**Cecal contents metabolites of germ-free Swiss Webster mice mono-colonized with wild-type Clostridium sporogenes**

Germ-free Swiss Webster mice were colonized with a single bacterium, the anaerobic gut clostridium Clostridium sporogenes, and cecal contents were collected four weeks later for untargeted GC-TOF metabolomics. C. sporogenes ferments amino acids in Stickland reactions and reduces phenylalanine, tyrosine and tryptophan through aryllactate intermediates to arylpropionic acids. With only one microbe present, much dietary plant carbohydrate escapes fermentation.

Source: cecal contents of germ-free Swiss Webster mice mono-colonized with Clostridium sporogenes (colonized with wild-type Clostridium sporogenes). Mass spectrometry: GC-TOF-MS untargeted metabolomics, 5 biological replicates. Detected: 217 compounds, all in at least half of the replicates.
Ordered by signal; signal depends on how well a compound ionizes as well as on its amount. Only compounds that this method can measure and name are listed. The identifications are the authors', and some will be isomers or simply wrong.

| Rank | Molecule |
| --- | --- |
| 1 | 5-Aminovaleric acid |
| 2 | Galactinol |
| 3 | Raffinose |
| 4 | Pinitol |
| 5 | Urea |
| 6 | Pyroglutamic acid |
| 7 | 1-Kestose |
| 8 | Glutamic acid |
| 9 | Glycerol |
| 10 | Alanine |
| 11 | Glycerol 3-galactoside |
| 12 | 3-(4-Hydroxyphenyl)propionic acid |
| 13 | Lyxitol |
| 14 | Stearic acid |
| 15 | 4-Hydroxybutyric acid |
| 16 | Hexuronic acid |
| 17 | Isoleucine |
| 18 | Valine |
| 19 | beta-Sitosterol |
| 20 | Aspartic acid |
| 21 | Leucine |
| 22 | Cholesterol |
| 23 | Serine |
| 24 | myo-Inositol |
| 25 | Ethanolamine |
| 26 | Lysine |
| 27 | Hydrocinnamic acid |
| 28 | Phenylalanine |
| 29 | Glycine |
| 30 | 3-Hydroxypropionic acid |
| 31 | Glucose |
| 32 | Proline |
| 33 | Palmitic acid |
| 34 | Pyrophosphate |
| 35 | Tyrosine |
| 36 | Asparagine |
| 37 | Xylitol |
| 38 | Sorbitol |
| 39 | Tryptophan |
| 40 | Shikimic acid |
| 41 | Linoleic acid |
| 42 | Dehydroabietic acid |
| 43 | Lauric acid |
| 44 | Gluconic acid |
| 45 | Indole-3-propionic acid |
| 46 | Succinic acid |
| 47 | Histidine |
| 48 | Pelargonic acid |
| 49 | trans-4-Hydroxyproline |
| 50 | Parabanic acid |
| 51 | Ribonic acid |
| 52 | Oleic acid |
| 53 | Uridine |
| 54 | Lactic acid |
| 55 | Hydroxycarbamic acid |
| 56 | Piperidone |
| 57 | Galactonic acid |
| 58 | Threonine |
| 59 | Allantoic acid |
| 60 | Ribose |
| 61 | MG 18:1 |
| 62 | Glutamine |
| 63 | Xylose |
| 64 | Methionine |
| 65 | Methionine sulfoxide |
| 66 | Succinic semialdehyde |
| 67 | Cellobiose |
| 68 | Nicotinic acid |
| 69 | Behenic acid |
| 70 | Fucose |
| 71 | Maltitol |
| 72 | 2-Pyrrolidinone |
| 73 | MG 16:0 |
| 74 | UDP-glucuronic acid |
| 75 | Arachidic acid |
| 76 | N-Methylalanine |
| 77 | N-Acetylaspartic acid |
| 78 | Hypoxanthine |
| 79 | 1,3-Propanediol |
| 80 | Dehydroascorbic acid |
| 81 | Hexadecane |
| 82 | 3,6-Anhydrogalactose |
| 83 | Arachidonic acid |
| 84 | Quinic acid |
| 85 | Erythritol |
| 86 | Heptadecanoic acid |
| 87 | Abietic acid |
| 88 | Ornithine |
| 89 | Glyceric acid |
| 90 | 2-Hydroxyhexanoic acid |
| 91 | Linolenic acid |
| 92 | Sulfuric acid |
| 93 | 1,2-Cyclohexanedione |
| 94 | Xanthine |
| 95 | Glycolic acid |
| 96 | Ribitol |
| 97 | 2-Ketoisocaproic acid |
| 98 | Fumaric acid |
| 99 | Glycerol 3-phosphate |
| 100 | 3,4-Dihydroxyhydrocinnamic acid |
| 101 | Mannose |
| 102 | Pseudouridine |
| 103 | Galactitol |
| 104 | Inosine |
| 105 | Glucaric acid |
| 106 | 4-Aminobutyric acid |
| 107 | Melezitose |
| 108 | 4-Hydroxybenzoic acid |
| 109 | Maltose |
| 110 | N-Acetylglutamic acid |
| 111 | Putrescine |
| 112 | Gamma-tocopherol |
| 113 | 2-Hydroxyvaleric acid |
| 114 | Gluconic acid lactone |
| 115 | Cysteine |
| 116 | p-Coumaric acid |
| 117 | alpha-Tocopherol |
| 118 | Threonic acid |
| 119 | Xylulose |
| 120 | Zymosterol |
| 121 | 2-Aminoadipic acid |
| 122 | Pyruvic acid |
| 123 | 2-Hydroxybutyric acid |
| 124 | Hexitol |
| 125 | Oleamide |
| 126 | Thymine |
| 127 | Aminomalonic acid |
| 128 | Pantothenic acid |
| 129 | Phenaceturic acid |
| 130 | Pentitol |
| 131 | Myristic acid |
| 132 | Daidzein |
| 133 | Sucrose |
| 134 | Deoxypentitol |
| 135 | Uracil |
| 136 | Xylonic acid |
| 137 | Threitol |
| 138 | 2-Oxoglutaric acid |
| 139 | 4-Hydroxymandelic acid |
| 140 | Citric acid |
| 141 | 3-Hydroxybutyric acid |
| 142 | Docosahexaenoic acid |
| 143 | Pipecolic acid |
| 144 | N-Acetylmannosamine |
| 145 | Hippuric acid |
| 146 | Creatinine |
| 147 | Maltotriose |
| 148 | 2-Deoxytetronic acid |
| 149 | Glycylproline |
| 150 | delta-Tocopherol |
| 151 | Levoglucosan |
| 152 | Indole-3-lactic acid |
| 153 | Ferulic acid |
| 154 | Caffeic acid |
| 155 | Guanine |
| 156 | Nicotinamide |
| 157 | Picolinic acid |
| 158 | Indole-3-acetic acid |
| 159 | Tocopherol acetate |
| 160 | 5-Methoxytryptamine |
| 161 | Oxalic acid |
| 162 | Stigmasterol |
| 163 | Dihydrocholesterol |
| 164 | Salicylaldehyde |
| 165 | Uric acid |
| 166 | 1-Methyladenosine |
| 167 | Octadecanol |
| 168 | Ascorbic acid |
| 169 | 2,5-Dihydroxypyrazine |
| 170 | beta-Alanine |
| 171 | Adipic acid |
| 172 | Capric acid |
| 173 | Palmitoleic acid |
| 174 | 4-Hydroxyphenylacetic acid |
| 175 | Gentiobiose |
| 176 | Mucic acid |
| 177 | Cystine |
| 178 | 3-Phenyllactic acid |
| 179 | MG 18:0 |
| 180 | 5-Methyluridine |
| 181 | Orotic acid |
| 182 | Isothreonic acid |
| 183 | beta-Tocopherol |
| 184 | Urocanic acid |
| 185 | Taurine |
| 186 | 7-Methylguanine |
| 187 | Malonic acid |
| 188 | Sinapic acid |
| 189 | Phenylpyruvic acid |
| 190 | Isoribose |
| 191 | Ketohexose |
| 192 | Cytosine |
| 193 | Keto-hexonic acid |
| 194 | 3-Hydroxyphenylacetic acid |
| 195 | Malic acid |
| 196 | Gondoic acid |
| 197 | 4-Hydroxyphenyllactic acid |
| 198 | Guanidoacetic acid |
| 199 | N-Acetylhexosamine |
| 200 | Salicylic acid |
| 201 | 2-Hydroxyglutaric acid |
| 202 | 5-Hydroxyindoleacetic acid |
| 203 | Enolpyruvic acid |
| 204 | Adenosine |
| 205 | Erythrose |
| 206 | Phosphoethanolamine |
| 207 | Xanthurenic acid |
| 208 | Phenylacetic acid |
| 209 | 3-Aminoisobutyric acid |
| 210 | Kynurenic acid |
| 211 | Lactamide |
| 212 | 4-Hydroxyhippuric acid |
| 213 | Isocitric acid |
| 214 | Aconitic acid |
| 215 | Pimelic acid |
| 216 | 2,3-Dihydroxybutanoic acid |
| 217 | Glucose 6-phosphate |

5-Aminovaleric acid, the product of Stickland reduction of proline by clostridia, tops the list. Plant-derived sugars and cyclitols from chow (galactinol, raffinose, pinitol, 1-kestose) rank high, in line with a gut holding only one, largely proteolytic species. The reductive aromatic end products 3-(4-hydroxyphenyl)propionic acid, hydrocinnamic acid and indole-3-propionic acid are all readily detected.